Proteome of clinically healthy human gingival tissue from people with chronic periodontitis [1-239 of 1435]

Gingival biopsies containing both the pocket epithelium and the underlying connective tissue were taken from clinically healthy sites in adults who had generalized chronic periodontitis elsewhere in the mouth. Healthy sites showed no bleeding on probing, shallow pockets and no attachment or bone loss. The tissue was washed, homogenised by pressure cycling, digested with Lys-C and trypsin, and analysed by label-free mass spectrometry.

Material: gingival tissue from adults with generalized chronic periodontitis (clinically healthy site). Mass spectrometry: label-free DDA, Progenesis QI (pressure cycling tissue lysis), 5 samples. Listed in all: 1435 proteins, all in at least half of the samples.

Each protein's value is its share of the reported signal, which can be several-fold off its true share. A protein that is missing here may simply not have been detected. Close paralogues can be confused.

gene	abundance (%)
HBB	9.7
HBA1	6
KRT5	5.4
KRT6A/KRT72/KRT85	5.1
KRT14/KRT20/KRT26/…	4.9
KRT16	4.8
ALB	3.9
KRT76	2.7
S100A9	2.3
KRT13	2.3
IGHG1	2
KRT1	1.3
HSPB1	1.3
IGKC	1.2
ACTG1/ACTBL2/POTEE/…	1.2
COL1A2	1.1
ACTB	1
IGLC2	0.89
KRT6B	0.89
COL1A1	0.84
KRT6C	0.84
ANXA1	0.77
COL6A3	0.68
SFN	0.65
S100A8	0.63
H4C1	0.61
FGG	0.61
DSP	0.6
VIM/INA/DES/…	0.59
GAPDH	0.57
UBA52/RPS27A/UBB/…	0.56
IGHG2	0.5
KRT4/KRT71	0.48
CSTA	0.46
CSTB	0.46
KRT15	0.45
KRT3	0.43
EEF1A1/EEF1A2	0.43
KRT10/KRT25/KRT27	0.43
ENO1/ENO3	0.43
ANXA2/ANXA2P2	0.42
H2BC13	0.42
IGHG4	0.39
SPRR3	0.39
LGALS7	0.38
FGB	0.34
H2BC21/H2BC11/H2BC20P	0.34
PKM/PKLR	0.34
GSTP1	0.33
YWHAZ	0.3
JUP	0.28
CRNN	0.27
DCN	0.26
LMNA	0.25
KRT73/KRT74	0.24
TXN	0.24
LUM	0.23
HBD	0.23
H1-3	0.22
FABP5	0.22
PKP1	0.21
IGLL5	0.21
SERPINA1	0.21
COL2A1	0.2
APOA1	0.19
TUBA1A/TUBAL3	0.19
CFL1/CFL2	0.18
TPI1	0.18
PFN1	0.17
PPIA	0.17
S100A11	0.16
SERPINB5	0.15
ALDOA	0.15
COL6A1	0.15
FGA	0.15
COL6A2	0.15
CALM1	0.15
H3-3A	0.14
MYH9	0.14
HV305_HUMAN	0.14
COL14A1	0.14
HSPA1A/HSPA1B	0.13
TGM3	0.13
IGHA1	0.13
AHNAK	0.13
TUBB	0.13
CA1	0.12
ARHGDIA	0.12
S100A10	0.12
COL12A1	0.12
DSC2	0.12
HSPA8	0.12
TF	0.11
CALML3	0.11
P4HB	0.11
KRT17/KRT23	0.11
S100A7	0.1
H2AC21	0.1
KRT19	0.1
RPLP2	0.1
CBR1	0.1
KRT77	0.1
DSG3	0.1
TUBA4A	0.1
HNRNPA2B1	0.1
ALDH3A1	0.099
DSG1	0.098
GSN	0.098
ATP5F1B	0.096
HNRNPK	0.095
EEF2	0.095
PRDX2	0.092
TAGLN2/TAGLN3	0.091
H1-5	0.09
KRT2	0.088
IVL	0.088
PRDX1	0.088
HSPA5	0.085
RPSA	0.085
PEBP1	0.085
FLNA	0.083
VCP/KATNAL2	0.083
CLIC1	0.082
PGK1/PGK2	0.082
S100A6	0.081
ACTN4/SPTBN4	0.078
PRELP	0.078
POSTN	0.077
CALR	0.077
TKT	0.076
RPLP1	0.075
ANXA5	0.074
OGN	0.073
PGAM1	0.072
RPLP0	0.071
PRDX6	0.071
HP/HPR	0.069
C3	0.069
TRIM29	0.068
S100A2	0.068
HSP90AB1/HSP90AB2P	0.068
LDHA	0.067
NCL	0.067
MDH2	0.066
ATP5F1A	0.066
FMOD	0.065
RPL9	0.064
HSP90B1	0.064
HNRNPA1/HNRNPA1L2	0.063
NPM1	0.062
MYL6/MYL6B	0.061
GPI	0.061
SBSN	0.06
HNRNPU	0.06
RPS7	0.06
HNRNPC/HNRNPCL3/HNRNPCL4	0.059
PGD	0.058
GBP6/GBP4	0.057
TTR	0.056
DBI	0.056
TPM4	0.055
WDR1	0.054
PTBP1/PTBP2	0.053
IL1RN	0.053
YWHAB	0.053
TPT1	0.052
BGN	0.052
H3C15	0.052
SLC4A1	0.052
YWHAE	0.051
VDAC1	0.051
CAP1	0.051
LGALS1	0.049
HSP90AA1/HSP90AA2P/HSP90AA5P/…	0.049
HSPD1	0.049
IQGAP1/IQGAP3	0.048
S100A16	0.048
NAP1L1	0.047
PDIA3	0.046
MIF	0.046
EEF1G	0.046
ARF1/ARF3	0.046
S100A14	0.046
CTSG	0.045
FN1	0.045
HPX	0.044
PDIA6	0.044
YWHAQ	0.044
LGALS3	0.044
A2ML1	0.043
RTN4	0.043
RACK1	0.042
PLEC/CNTLN/CEP162/…	0.042
MYL12A	0.042
RPS3	0.041
ORM1	0.041
EPPK1	0.041
TMSB4X	0.04
RPL11	0.04
EZR/CROCC	0.04
TALDO1	0.039
ITGB4	0.039
PPIB	0.039
CLTC	0.039
HNRNPH1	0.039
SERPINH1	0.039
GDI2	0.038
HNRNPA3	0.038
PKP3	0.038
SET/SETSIP	0.038
ALDH2	0.038
SOD2	0.038
PRDX5	0.038
TPSAB1/TPSB2	0.037
ATP5F1C	0.037
APOB	0.037
COL7A1	0.037
PPL	0.036
PTMA	0.036
SPRR1B	0.036
APOC3	0.036
YWHAG	0.036
PARK7	0.036
CAPG	0.036
RPL12	0.035
UBA1	0.035
DSC3	0.035
TGFBI	0.035
POF1B	0.035
RPS5	0.035
PCBP1/PCBP4	0.035
EIF5A	0.035
ASPN	0.035
VDAC2	0.034
RPL23A	0.034
TUBB2A	0.034
MDH1	0.033
RBM3	0.033
AKR1B10/AKR1B15	0.033

Hemoglobin ranks highest and albumin is also prominent, which reflects blood and plasma held within the vascularised tissue despite washing; fibrinogen chains and haptoglobin point the same way. Oral epithelial keratins dominate the rest of the top, including keratin 5 and 14 of the basal layer, keratins 13 and 4 of non-keratinised mucosa, and the oral-specific keratin 76, alongside type I and VI collagens from the connective tissue. The calprotectin subunits S100-A8 and S100-A9 are already abundant at these clinically healthy sites, so the tissue may not be a true baseline. Values are each protein's share of the total measured intensity, not absolute amounts.